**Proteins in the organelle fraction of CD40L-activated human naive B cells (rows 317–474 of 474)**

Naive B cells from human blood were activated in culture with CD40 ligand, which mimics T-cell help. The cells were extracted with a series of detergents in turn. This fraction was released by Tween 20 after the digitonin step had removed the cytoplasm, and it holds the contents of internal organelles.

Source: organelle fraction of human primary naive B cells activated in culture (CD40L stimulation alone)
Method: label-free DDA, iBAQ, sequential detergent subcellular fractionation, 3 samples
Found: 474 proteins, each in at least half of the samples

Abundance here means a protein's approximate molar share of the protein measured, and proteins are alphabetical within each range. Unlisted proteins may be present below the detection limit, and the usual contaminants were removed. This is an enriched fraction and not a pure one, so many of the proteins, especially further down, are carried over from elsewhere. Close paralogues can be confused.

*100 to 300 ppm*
gene	description	known location
ACSL1	Long-chain-fatty-acid--CoA ligase 1	mitochondrion and peroxisome
AIFM1	Apoptosis-inducing factor 1, mitochondrial	mitochondrion and cytoplasm
ALDH5A1	Succinate-semialdehyde dehydrogenase, mitochondrial	mitochondrion
ANXA11	Annexin A11	cytoplasm and melanosome
ARCN1	Coatomer subunit delta	cytoplasm and Golgi
ATP5F1C	ATP synthase F(1) complex subunit gamma, mitochondrial	mitochondrion
BST2	Bone marrow stromal antigen 2	Golgi and cell membrane
CAPZA2	F-actin-capping protein subunit alpha-2	
CCT3	T-complex protein 1 subunit gamma	cytoplasm
CCT6A	T-complex protein 1 subunit zeta	cytoplasm
CDC42	Cell division control protein 42 homolog	cell membrane and cytoplasm
CHCHD3	MICOS complex subunit MIC19	mitochondrion and cytoplasm
DDX5	Probable ATP-dependent RNA helicase DDX5	nucleus and nucleolus
DMAC2L	ATP synthase subunit s, mitochondrial	mitochondrion
DNAJB1	DnaJ homolog subfamily B member 1	cytoplasm and nucleus
DNAJB11	DnaJ homolog subfamily B member 11	endoplasmic reticulum
DNAJC7	DnaJ homolog subfamily C member 7	cytoplasm and nucleus
EEF1G	Elongation factor 1-gamma	
EIF4A1	Eukaryotic initiation factor 4A-I	cytoplasm and perinuclear region
FDFT1	Squalene synthase	endoplasmic reticulum
FLOT2	Flotillin-2	cell membrane and membrane
GCDH	Glutaryl-CoA dehydrogenase, mitochondrial	mitochondrion
GLS	Glutaminase kidney isoform, mitochondrial	mitochondrion and cytoplasm
GNAI3	Guanine nucleotide-binding protein G(i) subunit alpha-3	cytoplasm and cell membrane
GSR	Glutathione reductase, mitochondrial	mitochondrion and cytoplasm
H1-10	Histone H1.10	nucleus and chromosome
HCLS1	Hematopoietic lineage cell-specific protein	membrane and cytoplasm
HIBADH	3-hydroxyisobutyrate dehydrogenase, mitochondrial	mitochondrion
HIBCH	3-hydroxyisobutyryl-CoA hydrolase, mitochondrial	mitochondrion
HP1BP3	Heterochromatin protein 1-binding protein 3	nucleus and chromosome
HSD17B8	(3R)-3-hydroxyacyl-CoA dehydrogenase	mitochondrion
LMNB1	Lamin-B1	nucleus
LRPPRC	Leucine-rich PPR motif-containing protein, mitochondrial	mitochondrion and nucleus
LRRC59	Leucine-rich repeat-containing protein 59	microsome membrane and endoplasmic reticulum
MAGOH/MAGOHB	Protein mago nashi homolog	nucleus and cytoplasm
MANF	Mesencephalic astrocyte-derived neurotrophic factor	secreted and endoplasmic reticulum
MMAB	Corrinoid adenosyltransferase MMAB	mitochondrion
MOGS	Mannosyl-oligosaccharide glucosidase	endoplasmic reticulum
MTDH	Protein LYRIC	endoplasmic reticulum and nucleus
NAPA	Alpha-soluble NSF attachment protein	cell membrane
NCEH1	Neutral cholesterol ester hydrolase 1	cell membrane and microsome
NDUFA5	NADH dehydrogenase [ubiquinone] 1 alpha subcomplex subunit 5	mitochondrion
OPA1	Dynamin-like GTPase OPA1, mitochondrial	mitochondrion
OXCT1	Succinyl-CoA:3-ketoacid coenzyme A transferase 1, mitochondrial	mitochondrion
PCYOX1	Prenylcysteine oxidase 1	lysosome
PDHA1	Pyruvate dehydrogenase E1 component subunit alpha, somatic form, mitochondrial	mitochondrion
PGRMC2	Membrane-associated progesterone receptor component 2	membrane and nucleus
PMPCB	Mitochondrial-processing peptidase subunit beta	mitochondrion
PUS1	Pseudouridylate synthase 1 homolog	mitochondrion and nucleus
RAB21	Ras-related protein Rab-21	endoplasmic reticulum and Golgi
RAB4B	Ras-related protein Rab-4B	cell membrane and early endosome membrane
RASAL3	RAS protein activator like-3	cytoplasm and cell cortex
RBM4/RBM4B	RNA-binding protein 4	nucleus and nucleolus
RDH14	Retinol dehydrogenase 14	
RELA	Transcription factor p65	nucleus and cytoplasm
RPL31	Large ribosomal subunit protein eL31	cytoplasm
RPL35A	Large ribosomal subunit protein eL33	cytoplasm
RPL4	Large ribosomal subunit protein uL4	cytoplasm
RPS3A	Small ribosomal subunit protein eS1	cytoplasm and nucleus
RTCB	RNA-splicing ligase RtcB homolog	nucleus and cytoplasm
SERPINB9	Serpin B9	cytoplasm
SLC25A11	Mitochondrial 2-oxoglutarate/malate carrier protein	mitochondrion
SMAP2	Stromal membrane-associated protein 2	cytoplasm
SNRPA1	U2 small nuclear ribonucleoprotein A'	nucleus
SNX6	Sorting nexin-6	early endosome and early endosome membrane
SRPRB	Signal recognition particle receptor subunit beta	endoplasmic reticulum
SRSF9	Serine/arginine-rich splicing factor 9	nucleus
STIP1	Stress-induced-phosphoprotein 1	cytoplasm and nucleus
SUMF2	Inactive C-alpha-formylglycine-generating enzyme 2	endoplasmic reticulum
SYNCRIP	Heterogeneous nuclear ribonucleoprotein Q	cytoplasm and microsome
UBA1	Ubiquitin-like modifier-activating enzyme 1	cytoplasm and mitochondrion
UQCRC1	Cytochrome b-c1 complex subunit 1, mitochondrial	mitochondrion
UQCRC2	Cytochrome b-c1 complex subunit 2, mitochondrial	mitochondrion
VAT1	Synaptic vesicle membrane protein VAT-1 homolog	cytoplasm and mitochondrion
VDAC3	Non-selective voltage-gated ion channel VDAC3	mitochondrion and membrane
YTHDF2/YTHDF1/YTHDF3	YTH domain-containing family protein 2	cytoplasm and cytosol
YWHAE	14-3-3 protein epsilon	nucleus and cytoplasm

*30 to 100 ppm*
symbol	protein name	known location
ACSF3	Malonate--CoA ligase ACSF3, mitochondrial	mitochondrion
ALDH3A2	Aldehyde dehydrogenase family 3 member A2	microsome membrane and endoplasmic reticulum
ALDH6A1	Methylmalonate-semialdehyde/malonate-semialdehyde dehydrogenase [acylating], mitochondrial	mitochondrion
ANXA5	Annexin A5	
AP1G1	AP-1 complex subunit gamma-1	Golgi and cytoplasmic vesicle
ATL3	Atlastin-3	endoplasmic reticulum
ATP2A3	Sarcoplasmic/endoplasmic reticulum calcium ATPase 3	nucleus and endoplasmic reticulum
ATP6V0D1	V-type proton ATPase subunit d 1	membrane and lysosome
C1QBP	Complement component 1 Q subcomponent-binding protein, mitochondrial	mitochondrion and nucleus
CAP1	Adenylyl cyclase-associated protein 1	cell membrane
CBX5	Chromobox protein homolog 5	nucleus and chromosome
CCT8	T-complex protein 1 subunit theta	cytoplasm and cytoskeleton
COPB2	Coatomer subunit beta'	cytoplasm and cytosol
COQ8A	Atypical kinase COQ8A, mitochondrial	mitochondrion
DDOST	Dolichyl-diphosphooligosaccharide--protein glycosyltransferase 48 kDa subunit	endoplasmic reticulum
DDX1	ATP-dependent RNA helicase DDX1	nucleus and cytoplasm
DEK	Protein DEK	nucleus
DLAT	Dihydrolipoyllysine-residue acetyltransferase component of pyruvate dehydrogenase complex, mitochondrial	mitochondrion
DLD	Dihydrolipoyl dehydrogenase, mitochondrial	mitochondrion and nucleus
DNAJC10	DnaJ homolog subfamily C member 10	endoplasmic reticulum
EEF2	Elongation factor 2	cytoplasm and nucleus
EIF2S1	Eukaryotic translation initiation factor 2 subunit 1	cytoplasm and stress granule
ELMOD2	ELMO domain-containing protein 2	
EPB41	Protein 4.1	cytoplasm and cytoskeleton
EPB41L2	Band 4.1-like protein 2	cytoplasm and cytoskeleton
EZR	Ezrin	apical cell membrane and cell projection
GLOD4	Glyoxalase domain-containing protein 4	mitochondrion
H6PD	GDH/6PGL endoplasmic bifunctional protein	endoplasmic reticulum
HDHD5	Haloacid dehalogenase-like hydrolase domain-containing 5	
HNRNPUL2	Heterogeneous nuclear ribonucleoprotein U-like protein 2	nucleus
HSDL1	Inactive hydroxysteroid dehydrogenase-like protein 1	mitochondrion
HSDL2	Hydroxysteroid dehydrogenase-like protein 2	peroxisome and mitochondrion
IARS2	Isoleucine--tRNA ligase, mitochondrial	mitochondrion
IFI16	Gamma-interferon-inducible protein 16	nucleus and cytoplasm
KMO	Kynurenine 3-monooxygenase	mitochondrion
KPNB1	Importin subunit beta-1	cytoplasm and nucleus
LMNB2	Lamin-B2	nucleus
LNPEP	Leucyl-cystinyl aminopeptidase	cell membrane and secreted
MAT2B	Methionine adenosyltransferase 2 subunit beta	
MPO	Myeloperoxidase	lysosome
MYO1G	Unconventional myosin-Ig	cell membrane and cell projection
NIPSNAP3A	Protein NipSnap homolog 3A	cytoplasm and cytosol
NUCB1	Nucleobindin-1	Golgi and cytoplasm
OGDH/OGDHL	2-oxoglutarate dehydrogenase complex component E1	mitochondrion and nucleus
PAXX	Protein PAXX	nucleus and chromosome
PCMT1	Protein-L-isoaspartate(D-aspartate) O-methyltransferase	cytoplasm and cytosol
PDCD4	Programmed cell death protein 4	nucleus and cytoplasm
PDPR	Pyruvate dehydrogenase phosphatase regulatory subunit, mitochondrial	mitochondrion
PKM	Pyruvate kinase PKM	cytoplasm and nucleus
POGLUT1	Protein O-glucosyltransferase 1	endoplasmic reticulum
PPP1CB	Serine/threonine-protein phosphatase PP1-beta catalytic subunit	cytoplasm and nucleus
PPP1CC	Serine/threonine-protein phosphatase PP1-gamma catalytic subunit	cytoplasm and nucleus
PPP3CA	Protein phosphatase 3 catalytic subunit alpha	cytoplasm and cell membrane
PSMD11	26S proteasome non-ATPase regulatory subunit 11	nucleus and cytoplasm
PTPN1	Tyrosine-protein phosphatase non-receptor type 1	endoplasmic reticulum
RAB10	Ras-related protein Rab-10	cytoplasmic vesicle membrane and Golgi
RCC2	Protein RCC2	nucleus and nucleolus
RMDN1	Regulator of microtubule dynamics protein 1	cytoplasm and cytoskeleton
RRAS2/RRAS	Ras-related protein R-Ras2	cell membrane and Golgi
RUFY1	RUN and FYVE domain-containing protein 1	early endosome membrane
RUVBL2	RuvB-like 2	nucleus and nucleoplasm
SCFD1	Sec1 family domain-containing protein 1	cytoplasm and endoplasmic reticulum
SDHA	Succinate dehydrogenase [ubiquinone] flavoprotein subunit, mitochondrial	mitochondrion
SF3A1	Splicing factor 3A subunit 1	nucleus
SF3B3	Splicing factor 3B subunit 3	nucleus
SLC25A6	ADP/ATP translocase 3	mitochondrion and membrane
SRI	Sorcin	cytoplasm and sarcoplasmic reticulum membrane
STXBP3	Syntaxin-binding protein 3	cytoplasm and cytosol
TIMM44	Mitochondrial import inner membrane translocase subunit TIM44	mitochondrion
TOR1AIP1	Torsin-1A-interacting protein 1	nucleus
TPM3	Tropomyosin alpha-3 chain	cytoplasm and cytoskeleton
TRIM28	Transcription intermediary factor 1-beta	nucleus
WDR1	WD repeat-containing protein 1	cytoplasm and cytoskeleton

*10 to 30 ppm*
symbol	name	known location
ATP1A1/ATP1A3	Sodium/potassium-transporting ATPase subunit alpha-1	cell membrane and basolateral cell membrane
CCT2	T-complex protein 1 subunit beta	cytoplasm
CLTC	Clathrin heavy chain 1	cytoplasmic vesicle membrane and membrane
DDB1	DNA damage-binding protein 1	cytoplasm and nucleus
FERMT3	Fermitin family homolog 3	cell projection and podosome
FLNA	Filamin-A	cytoplasm and cell cortex
LTF	Lactotransferrin	secreted and cytoplasmic granule
TRAF3IP3	TRAF3-interacting JNK-activating modulator	cell membrane and Golgi